## Rattus norvegicus Dkc1 – H/ACA ribonucleoprotein complex subunit DKC1

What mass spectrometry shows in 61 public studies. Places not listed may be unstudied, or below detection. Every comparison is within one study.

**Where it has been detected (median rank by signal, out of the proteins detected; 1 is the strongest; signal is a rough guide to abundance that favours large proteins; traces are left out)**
  NR8383 cells; rank 310 of 6000 (1 study)
  R28 cells; rank 360 of 4200 (1 study)
  thymus; rank 570 of 3800 (1 study)
  heart primordium; rank 820 of 7200 (1 study)
  INS-1 832/13 cells; rank 700 of 3200 (1 study)
  primitive heart tube; rank 1100 of 7100 (1 study)
  INS-1 cells; rank 1000 of 5000 (1 study)
  neurointermediate lobe of pituitary; rank 1300 of 7400 (2 studies, 1100 to 1400)
  astrocytes; rank 900 of 3700 (1 study)
  oligodendrocyte precursor cells; rank 900 of 3400 (1 study)
  muscle; rank 600 of 1400 (1 study)
  cardiomyocyte-neuron co-culture; rank 880 of 2500 (1 study)
  atrial cardiomyocytes; rank 1200 of 4400 (1 study)
  bone marrow mesenchymal stromal cells; rank 1600 of 7300 (1 study)
  cardiomyocytes; rank 1400 of 5500 (1 study)
  spleen; rank 960 of 2600 (1 study)
  ovary; rank 960 of 2400 (1 study)
  biotube graft; rank 830 of 1600 (1 study)
  prostate; rank 1300 of 3900 (1 study)
  C6 cells; rank 860 of 1300 (1 study)
  RCS cells; rank 1400 of 3400 (1 study)
  cortical neurons; rank 1700 of 4700 (1 study)
  PC12 cells; rank 1600 of 3600 (1 study)
  kidney; rank 2000 of 5100 (5 studies, 1600 to 3200)
  nucleus accumbens; rank 2100 of 5900 (2 studies, 1700 to 2600)
  skeletal muscle; rank 1700 of 3400 (1 study)
  glomerulus; rank 2300 of 6200 (1 study)
  lung; rank 2100 of 5100 (3 studies, 1300 to 3000)
  liver; rank 1800 of 3500 (8 studies, middle half 1500 to 2300)
  heart ventricle; rank 1500 of 2100 (1 study)
  lateral septum; rank 2000 of 3800 (1 study)
  submandibular gland; rank 2300 of 4700 (1 study)
  spinal cord; rank 2500 of 5500 (2 studies, 1800 to 3100)
  INS-1E cells; rank 3400 of 10000 (1 study)
  heart; rank 2500 of 5500 (4 studies, 2000 to 3000)
  right atrium; rank 2700 of 5700 (1 study)
  right ventricle; rank 2600 of 5300 (1 study)
  kidney tubules; rank 2800 of 5900 (1 study)
  left atrium; rank 2700 of 5600 (1 study)
  left ventricle; rank 2700 of 5400 (1 study)
  testis; rank 2000 of 3000 (4 studies, 1500 to 2200)
  Sertoli cells; rank 2400 of 4400 (1 study)
  cultured neuronal cells; rank 3100 of 6300 (1 study)
  hippocampus; rank 2900 of 5600 (5 studies, 2600 to 4800)
  medial amygdala; rank 2900 of 4500 (1 study)
  spermatids; rank 2900 of 4200 (1 study)
  trigeminal ganglion; rank 3100 of 4800 (1 study)
  cerebellum molecular layer; rank 3400 of 5100 (1 study)

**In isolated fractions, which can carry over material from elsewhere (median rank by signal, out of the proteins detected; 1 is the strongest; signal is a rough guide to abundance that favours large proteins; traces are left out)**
  forebrain, nucleus; rank 180 of 850 (1 study)
  L6 myoblasts, membranes; rank 540 of 6200 (1 study)
  liver, microsomes; rank 540 of 5400 (1 study)
  INS-1E cells, nucleus; rank 890 of 9300 (1 study)
  spermatids, manchette; rank 440 of 1700 (1 study)
  cardiomyocytes, membranes and myofilaments; rank 420 of 1500 (1 study)
  INS-1E cells, membranes; rank 1400 of 9300 (1 study)

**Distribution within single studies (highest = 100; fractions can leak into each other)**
  spleen 100, lung 56, liver 54, testis 53, down to heart 20
  fractions of INS-1E cells: nucleus 100, membranes 36, whole 12, cytoplasm 8

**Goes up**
  rat PC12 cells (total cell lysate); ATG5 knockout vs wild type: 5.5-fold (n=3)

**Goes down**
  membrane-enriched fraction of rat L6 myoblast cell line differentiated into myotubes; 3 days of differentiation vs undifferentiated myoblasts: 1.4-fold (n=3)

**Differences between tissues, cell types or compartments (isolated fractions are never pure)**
  Rattus norvegicus INS-1E cells; cytoplasm vs total lysate: 2-fold lower (n=3)
  Rattus norvegicus INS-1E cells; membrane fraction vs total lysate: 2.5-fold higher (n=3)
  Rattus norvegicus INS-1E cells; nucleus vs total lysate: 7.9-fold higher (n=3)
  Rattus norvegicus; skeletal muscle vs liver, both fresh frozen: 5.6-fold higher (n=4)